LOC100274420 – Seed gene 3, Zea mays

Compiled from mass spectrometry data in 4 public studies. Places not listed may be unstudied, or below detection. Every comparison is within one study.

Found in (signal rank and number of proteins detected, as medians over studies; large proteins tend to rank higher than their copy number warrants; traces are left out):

* leaf — no. 700 of 1600 (2 studies, 490 to 910)
* root — no. 2000 of 5200 (1 study)

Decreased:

* drought (10 days) vs well-watered, in inbred B73 [RuBisCO-depleted leaf extracts of maize inbred B73]: 1.8x (n=3)